# ATL3, Atlastin GTPase 3, Felis catus [A0ABI8AGF4]

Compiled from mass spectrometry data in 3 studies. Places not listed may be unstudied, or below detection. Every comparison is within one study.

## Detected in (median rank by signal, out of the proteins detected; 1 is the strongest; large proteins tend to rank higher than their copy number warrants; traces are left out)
- renal cortex | no. 620 of 2600 (1 study)
- renal medulla | no. 820 of 2400 (1 study)
- connective tissue | no. 1000 of 1800 (1 study)
- oocytes | no. 1900 of 3200 (1 study)